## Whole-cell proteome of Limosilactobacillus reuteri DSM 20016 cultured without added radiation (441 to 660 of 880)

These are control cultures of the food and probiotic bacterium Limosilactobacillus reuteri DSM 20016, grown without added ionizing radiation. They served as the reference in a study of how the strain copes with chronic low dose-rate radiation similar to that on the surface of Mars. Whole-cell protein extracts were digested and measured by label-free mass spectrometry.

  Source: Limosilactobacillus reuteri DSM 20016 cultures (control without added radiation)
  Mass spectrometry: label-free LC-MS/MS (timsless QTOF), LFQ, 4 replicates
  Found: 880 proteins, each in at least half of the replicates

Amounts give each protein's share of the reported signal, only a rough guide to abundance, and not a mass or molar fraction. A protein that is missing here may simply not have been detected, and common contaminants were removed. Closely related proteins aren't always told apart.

rpsZ (Small ribosomal subunit protein uS14B) [A5VLJ2]: 480 ppm; Lreu_1242 (Replicative DNA helicase loader DnaI) [A5VKX5]: 480 ppm; Lreu_0549 (Xaa-Pro aminopeptidase, Metallo peptidase, MEROPS family M24B) [A5VIZ3]: 480 ppm; tsaD (tRNA N6-adenosine threonylcarbamoyltransferase) [A5VID8]: 470 ppm; greA (Transcription elongation factor GreA) [A5VKU7]: 470 ppm; grpE (Protein GrpE) [A5VJE6]: 470 ppm; menG (Demethylmenaquinone methyltransferase) [A5VKG3]: 470 ppm; Lreu_0052 (acetyl-CoA C-acetyltransferase) [A5VHK4]: 470 ppm; rny (Ribonuclease Y) [A5VIW8]: 470 ppm; Lreu_1142 (Phage antirepressor protein) [A5VKM5]: 470 ppm; Lreu_0962 (ATP-binding protein) [A5VK50]: 470 ppm; Lreu_1071 (FAD-dependent pyridine nucleotide-disulfide oxidoreductase) [A5VKF4]: 460 ppm; Lreu_0931 (Carbamoyl-phosphate synthase large subunit) [A5VK19]: 460 ppm; Lreu_1620 (Sulfatase) [A5VLY6]: 460 ppm; Lreu_1114 (Phage major capsid protein, HK97 family) [A5VKJ7]: 450 ppm; Lreu_0793 (Gluconate kinase, FGGY family) [A5VJN2]: 450 ppm; murT (Lipid II isoglutaminyl synthase (glutamine-hydrolyzing) subunit MurT) [A5VIP4]: 450 ppm; Lreu_0110 (DUF1129 domain-containing protein) [A5VHQ8]: 450 ppm; Lreu_0635 (UPF0223 protein Lreu_0635) [A5VJ76]: 450 ppm; Lreu_0915 (Mevalonate kinase) [A5VK03]: 440 ppm; Lreu_0531 (Phosphoesterase, RecJ domain protein) [A5VIX5]: 440 ppm; prfC (Peptide chain release factor 3) [A5VL77]: 440 ppm; Lreu_1536 (Plasmid pRiA4b ORF-3 family protein) [A5VLQ7]: 440 ppm; Lreu_1535 (Probable alcohol dehydrogenase AdhA) [A5VLQ6]: 440 ppm; coaBC (Coenzyme A biosynthesis bifunctional protein CoaBC) [A5VKQ7]: 430 ppm.
Lreu_1085 (Beta-galactosidase) [A5VKG8]: 430 ppm; Lreu_0414 (Cof-like hydrolase) [A5VIK9]: 430 ppm; Lreu_1377 (DUF4422 domain-containing protein) [A5VLA2]: 430 ppm; addA (ATP-dependent helicase/nuclease subunit A) [A5VHK2]: 430 ppm; Lreu_1627 (Phosphoglycerate mutase) [A5VLZ3]: 420 ppm; Lreu_1523 (DJ-1 family protein) [A5VLP4]: 420 ppm; trmB (tRNA (guanine-N(7)-)-methyltransferase) [A5VKZ3]: 420 ppm; Lreu_1760 (ABC-type multidrug transport system ATPase component-like protein) [A5VMC5]: 420 ppm; Lreu_1180 (Hemolysin A) [A5VKR3]: 420 ppm; hflX (GTPase HflX) [A5VLZ4]: 410 ppm; polC (DNA polymerase III PolC-type) [A5VJD5]: 410 ppm; Lreu_0283 (Transcriptional regulator, GntR family) [A5VI79]: 410 ppm; Lreu_0676 (Hydroxymethylglutaryl-CoA synthase) [A5VJB7]: 410 ppm; Lreu_0949 (HlyC/CorC family transporter) [A5VK37]: 410 ppm; Lreu_1394 (Malate dehydrogenase (NAD)) [A5VLB9]: 400 ppm; Lreu_0475 (Glycine cleavage H-protein) [A5VIR9]: 400 ppm; Lreu_0399 (tRNA threonylcarbamoyladenosine biosynthesis protein TsaE) [A5VIJ4]: 400 ppm; murB (UDP-N-acetylenolpyruvoylglucosamine reductase) [A5VIJ8]: 400 ppm; Lreu_0439 (Uncharacterized protein) [A5VIN3]: 400 ppm; Lreu_0267 (Hypoxanthine phosphoribosyltransferase) [A5VI63]: 400 ppm; Lreu_0055 (Beta-phosphoglucomutase) [A5VHK7]: 400 ppm; Lreu_0757 (Pseudouridine synthase) [A5VJJ7]: 400 ppm; Lreu_0162 (Short-chain dehydrogenase/reductase SDR) [A5VHW0]: 400 ppm; Lreu_0080 (Glycosyl transferase family 1 domain-containing protein) [A5VHN1]: 390 ppm; rpoE (Probable DNA-directed RNA polymerase subunit delta) [A5VI25]: 390 ppm.
Lreu_0580 (Putative tRNA (cytidine(34)-2-O)-methyltransferase) [A5VJ23]: 390 ppm; Lreu_0604 (Cysteine desulfurase) [A5VJ47]: 390 ppm; Lreu_1762 (NrdI family protein) [A5VMC7]: 390 ppm; lepA (Elongation factor 4) [A5VJE9]: 390 ppm; cysS (Cysteine--tRNA ligase) [A5VI99]: 390 ppm; Lreu_0717 (Phage protein) [A5VJF7]: 390 ppm; Lreu_0759 (Helicase Helix-turn-helix domain-containing protein) [A5VJJ9]: 390 ppm; ybeY (Endoribonuclease YbeY) [A5VJH6]: 380 ppm; Lreu_1395 (Glutamate--cysteine ligase) [A5VLC0]: 380 ppm; Lreu_0607 (Tetratricopeptide TPR_2 repeat protein) [A5VJ50]: 380 ppm; Lreu_0640 (Putative methyltransferase) [A5VJ81]: 380 ppm; Lreu_0107 (Chromosome segregation DNA-binding protein) [A5VHQ5]: 380 ppm; Lreu_1446 (5-(Carboxyamino)imidazole ribonucleotide synthase) [A5VLG8]: 370 ppm; rpmI (Large ribosomal subunit protein bL35) [A5VKX3]: 370 ppm; Lreu_0341 (Peptidase M22, glycoprotease) [A5VID6]: 370 ppm; Lreu_0331 (Uncharacterized protein) [A5VIC7]: 370 ppm; Lreu_1329 (MucBP domain-containing protein) [A5VL62]: 370 ppm; prfB (Peptide chain release factor 2) [A5VIG1]: 370 ppm; Lreu_0387 (Putative gluconeogenesis factor) [A5VII2]: 370 ppm; Lreu_1255 (Aldo/keto reductase) [A5VKY8]: 360 ppm; Lreu_0520 (Cytoskeleton protein RodZ-like C-terminal domain-containing protein) [A5VIW4]: 360 ppm; rnpA (Ribonuclease P protein component) [A5VMV1]: 360 ppm; glmU (Bifunctional protein GlmU) [A5VI16]: 360 ppm; Lreu_1688 (Cys-tRNA(Pro)/Cys-tRNA(Cys) deacylase) [A5VM53]: 360 ppm; scpB (Segregation and condensation protein B) [A5VJJ6]: 360 ppm.
Lreu_1542 (Sucrose phosphorylase) [A5VLR3]: 360 ppm; leuS (Leucine--tRNA ligase) [A5VL28]: 360 ppm; Lreu_0292 (Esterase/lipase-like protein) [A5VI88]: 360 ppm; Lreu_0505 (Cytochrome bd quinol oxidase subunit 1 apoprotein) [A5VIU9]: 360 ppm; Lreu_0416 (Two component transcriptional regulator, winged helix family) [A5VIL1]: 360 ppm; Lreu_0869 (site-specific DNA-methyltransferase (adenine-specific)) [A5VJV8]: 350 ppm; dapH (2,3,4,5-tetrahydropyridine-2,6-dicarboxylate N-acetyltransferase) [A5VJ56]: 350 ppm; rlmH (Ribosomal RNA large subunit methyltransferase H) [A5VHH9]: 350 ppm; Lreu_1188 (Peptidase M24) [A5VKS1]: 350 ppm; Lreu_1756 (B3/4 domain protein) [A5VMC1]: 350 ppm; Lreu_1625 (DNA 3-5 helicase) [A5VLZ1]: 350 ppm; Lreu_1851 (XRE family transcriptional regulator) [A5VML5]: 350 ppm; Lreu_0302 (PilT protein domain protein) [A5VI98]: 350 ppm; argH (Argininosuccinate lyase) [A5VJH2]: 350 ppm; Lreu_1728 (Ethanolamine utilization protein, EutP) [A5VM93]: 340 ppm; Lreu_1732 (Microcompartments protein) [A5VM97]: 340 ppm; Lreu_1286 (Transcriptional regulator, LacI family) [A5VL19]: 340 ppm; Lreu_1742 (Microcompartments protein) [A5VMA7]: 340 ppm; thyA (Thymidylate synthase) [A5VJK9]: 340 ppm; glpK (Glycerol kinase) [A5VKE8]: 340 ppm; Lreu_0457 (Phosphoenolpyruvate-protein phosphotransferase) [A5VIQ1]: 340 ppm; parC (DNA topoisomerase 4 subunit A) [A5VJM3]: 340 ppm; Lreu_1935 (Signal peptidase I) [A5VMU3]: 340 ppm; Lreu_1171 (16S rRNA (cytosine(967)-C(5))-methyltransferase) [A5VKQ4]: 330 ppm; Lreu_0768 (ABC transporter related) [A5VJK8]: 330 ppm.
Lreu_0655 (MazG nucleotide pyrophosphohydrolase) [A5VJ96]: 330 ppm; Lreu_1373 (Polymerase) [A5VL98]: 330 ppm; proA (Gamma-glutamyl phosphate reductase) [A5VIE0]: 330 ppm; ligA (DNA ligase) [A5VLG6]: 330 ppm; Lreu_0853 (BppU N-terminal domain-containing protein) [A5VJU2]: 330 ppm; dnaA (Chromosomal replication initiator protein DnaA) [A5VHF3]: 330 ppm; Lreu_0338 (Ppx/GppA phosphatase) [A5VID4]: 320 ppm; Lreu_1657 (Ferredoxin--NADP reductase) [A5VM22]: 320 ppm; rsmG (Ribosomal RNA small subunit methyltransferase G) [A5VHQ2]: 320 ppm; asd (Aspartate-semialdehyde dehydrogenase) [A5VJ61]: 310 ppm; Lreu_1436 (site-specific DNA-methyltransferase (adenine-specific)) [A5VLF8]: 310 ppm; atpC (ATP synthase epsilon chain) [A5VIR2]: 310 ppm; ezrA (Septation ring formation regulator EzrA) [A5VIU5]: 310 ppm; Lreu_1793 (Cardiolipin synthase) [A5VMF8]: 310 ppm; Lreu_0284 (Nicotinate phosphoribosyltransferase) [A5VI80]: 310 ppm; dinG (3-5 exonuclease DinG) [A5VK04]: 310 ppm; Lreu_0917 (Cell wall elongation regulator TseB-like domain-containing protein) [A5VK05]: 310 ppm; nnrD (ADP-dependent (S)-NAD(P)H-hydrate dehydratase) [A5VL25]: 310 ppm; Lreu_1164 (Asp23/Gls24 family envelope stress response protein) [A5VKP7]: 310 ppm; Lreu_0322 (Ribonucleoside-diphosphate reductase subunit beta) [A5VIB8]: 310 ppm; Lreu_1710 (Cobalt-factor II C20-methyltransferase) [A5VM75]: 310 ppm; Lreu_1268 (UPF0342 protein Lreu_1268) [A5VL01]: 300 ppm; Lreu_1695 (Nicotinate-nucleotide--dimethylbenzimidazole phosphoribosyltransferase) [A5VM60]: 300 ppm; Lreu_1781 (Uncharacterized protein) [A5VME6]: 300 ppm; Lreu_1493 (Transcriptional regulator, TetR family) [A5VLL5]: 300 ppm.
Lreu_0914 (diphosphomevalonate decarboxylase) [A5VK02]: 300 ppm; Lreu_1108 (Uncharacterized protein) [A5VKJ1]: 300 ppm; ruvA (Holliday junction branch migration complex subunit RuvA) [A5VIX1]: 300 ppm; Lreu_1738 (Ethanolamine utilization protein EutN/carboxysome structural protein Ccml) [A5VMA3]: 290 ppm; Lreu_0867 (Uncharacterized protein) [A5VJV6]: 290 ppm; Lreu_1331 (ABC transporter related) [A5VL64]: 290 ppm; Lreu_0249 (Protein DltD) [A5VI45]: 290 ppm; Lreu_0316 (Transposase) [A5VIB2]: 290 ppm; Lreu_0979 (DSBA oxidoreductase) [A5VK66]: 280 ppm; tmk (Thymidylate kinase) [A5VIC6]: 280 ppm; parE (DNA topoisomerase 4 subunit B) [A5VJM2]: 280 ppm; rimM (Ribosome maturation factor RimM) [A5VKN5]: 280 ppm; Lreu_1109 (Phage major tail protein) [A5VKJ2]: 280 ppm; Lreu_1856 (ABC transporter related) [A5VMM0]: 280 ppm; Lreu_1438 (RNA methyltransferase, TrmA family) [A5VLG0]: 280 ppm; Lreu_0910 (Alpha-galactosidase) [A5VJZ8]: 280 ppm; Lreu_0310 (Putative transcriptional regulator, GntR family) [A5VIA6]: 280 ppm; Lreu_1647 (Xaa-Pro dipeptidyl-peptidase) [A5VM13]: 280 ppm; Lreu_0702 (Riboflavin biosynthesis protein) [A5VJE3]: 280 ppm; tdk (Thymidine kinase) [A5VIP5]: 280 ppm; Lreu_1712 (Uroporphyrinogen-III C-methyltransferase) [A5VM77]: 280 ppm; truA (tRNA pseudouridine synthase A) [A5VLH4]: 280 ppm; Lreu_0513 (Cell shape-determining protein MreC) [A5VIV7]: 270 ppm; Lreu_0978 (Alpha/beta hydrolase fold-3 domain protein) [A5VK65]: 270 ppm; potA (Spermidine/putrescine import ATP-binding protein PotA) [A5VM12]: 270 ppm.
Lreu_0690 (Isoprenyl transferase) [A5VJD1]: 270 ppm; Lreu_0219 (Purine operon repressor, PurR) [A5VI15]: 270 ppm; Lreu_1775 (Transcriptional regulator, LacI family) [A5VME0]: 270 ppm; Lreu_0488 (Replication-associated recombination protein A) [A5VIT2]: 270 ppm; Lreu_0876 (Phospholipase) [A5VJW5]: 270 ppm; rnc (Ribonuclease 3) [A5VKP2]: 270 ppm; Lreu_0617 (Aminotransferase) [A5VJ60]: 270 ppm; Lreu_0747 (GTP cyclohydrolase 1 type 2 homolog) [A5VJI7]: 270 ppm; Lreu_1900 (asparaginase) [A5VMR3]: 270 ppm; Lreu_1266 (YhaN AAA domain-containing protein) [A5VKZ9]: 270 ppm; Lreu_1317 (Ribonucleoside-triphosphate reductase class III catalytic subunit / ribonucleoside-triphosphate reductase) [A5VL50]: 270 ppm; Lreu_0587 (Peptidoglycan glycosyltransferase) [A5VJ30]: 260 ppm; Lreu_1912 (cysteine-S-conjugate beta-lyase) [A5VMS4]: 260 ppm; Lreu_1526 (Uracil-DNA glycosylase superfamily) [A5VLP7]: 260 ppm; nadK (NAD kinase) [A5VJ17]: 260 ppm; Lreu_0746 (SAM-dependent methyltransferase) [A5VJI6]: 260 ppm; Lreu_0821 (Uncharacterized protein) [A5VJR0]: 260 ppm; folD (Bifunctional protein FolD) [A5VKR7]: 260 ppm; Lreu_0952 (Glyoxalase/bleomycin resistance protein/dioxygenase) [A5VK40]: 260 ppm; Lreu_0201 (Superfamily I DNA and RNA helicase-like protein) [A5VHZ7]: 260 ppm; Lreu_1635 (Uncharacterized protein) [A5VM01]: 260 ppm; Lreu_0154 (NUDIX hydrolase) [A5VHV2]: 260 ppm; Lreu_0540 (DUF2507 domain-containing protein) [A5VIY4]: 250 ppm; topA (DNA topoisomerase 1) [A5VJL9]: 250 ppm; Lreu_0611 (Aspartokinase) [A5VJ54]: 250 ppm.
miaA (tRNA dimethylallyltransferase) [A5VKT6]: 250 ppm; Lreu_0332 (DNA polymerase III, delta prime subunit) [A5VIC8]: 250 ppm; Lreu_0680 (1-acyl-sn-glycerol-3-phosphate acyltransferase) [A5VJC1]: 250 ppm; Lreu_0636 (Inositol-phosphate phosphatase) [A5VJ77]: 250 ppm; rexB (ATP-dependent helicase/deoxyribonuclease subunit B) [A5VHK1]: 250 ppm; recD2 (ATP-dependent RecD2 DNA helicase) [A5VJ51]: 240 ppm; Lreu_0207 (IpaB/EvcA family protein) [A5VI03]: 240 ppm; rsmH (Ribosomal RNA small subunit methyltransferase H) [A5VJ28]: 240 ppm; Lreu_0760 (ATP-dependent DNA helicase RecQ) [A5VJK0]: 240 ppm; argR (Arginine repressor) [A5VIP0]: 240 ppm; Lreu_0900 (Cof-like hydrolase) [A5VJY9]: 240 ppm; Lreu_1090 (Exodeoxyribonuclease) [A5VKH3]: 240 ppm; murF (UDP-N-acetylmuramoyl-tripeptide--D-alanyl-D-alanine ligase) [A5VI39]: 240 ppm; Lreu_1259 (YSIRK Gram-positive signal peptide) [A5VKZ2]: 240 ppm; mutM (Formamidopyrimidine-DNA glycosylase) [A5VKX9]: 240 ppm; Lreu_1759 (NAD(P)-binding domain-containing protein) [A5VMC4]: 230 ppm; Lreu_1850 (DUF5067 domain-containing protein) [A5VML4]: 230 ppm; gpsB (Cell cycle protein GpsB) [A5VK11]: 230 ppm; Lreu_0774 (DUF2140 family protein) [A5VJL4]: 230 ppm; Lreu_0402 (DNA polymerase III polC-type) [A5VIJ7]: 230 ppm; Lreu_0955 (UvrABC system protein A) [A5VK43]: 230 ppm; Lreu_0665 (Phage/plasmid primase, P4 family) [A5VJA6]: 230 ppm; recX (Regulatory protein RecX) [A5VLA3]: 230 ppm; Lreu_1086 (PTS system IIA component, Glc family) [A5VKG9]: 230 ppm; Lreu_1311 (Exodeoxyribonuclease III Xth) [A5VL44]: 230 ppm.
lysA (Diaminopimelate decarboxylase) [A5VJ55]: 230 ppm; cbiA (Cobyrinate a,c-diamide synthase) [A5VM87]: 230 ppm; Lreu_0544 (CBS domain containing protein) [A5VIY8]: 230 ppm; Lreu_0484 (Aldo/keto reductase) [A5VIS8]: 230 ppm; folQ3 (Dihydroneopterin triphosphate diphosphatase) [A5VL09]: 230 ppm; Lreu_0012 (Replicative DNA helicase) [A5VHG4]: 230 ppm; Lreu_0982 (acetyl-CoA carboxytransferase) [A5VK69]: 220 ppm; Lreu_0300 (dUTP diphosphatase) [A5VI96]: 220 ppm; nrdR (Transcriptional repressor NrdR) [A5VKX7]: 220 ppm; Lreu_0147 (DUF975 family protein) [A5VHU5]: 220 ppm; Lreu_1227 (Signal transduction histidine-protein kinase ArlS) [A5VKW0]: 220 ppm; Lreu_1221 (tRNA/rRNA methyltransferase (SpoU)) [A5VKV4]: 220 ppm; Lreu_1315 (SufD family Fe-S cluster assembly protein) [A5VL48]: 220 ppm; uvrC (UvrABC system protein C) [A5VJ98]: 220 ppm; tpiA (Triosephosphate isomerase) [A5VHW7]: 220 ppm; Lreu_0874 (Type I restriction enzyme endonuclease subunit) [A5VJW3]: 220 ppm; Lreu_1389 (UDP-N-acetylglucosamine 2-epimerase (non-hydrolyzing)) [A5VLB4]: 220 ppm; Lreu_1375 (Undecaprenyl-phosphate galactose phosphotransferase) [A5VLA0]: 220 ppm; mutL (DNA mismatch repair protein MutL) [A5VIX0]: 220 ppm; Lreu_0473 (DUF2969 domain-containing protein) [A5VIR7]: 220 ppm.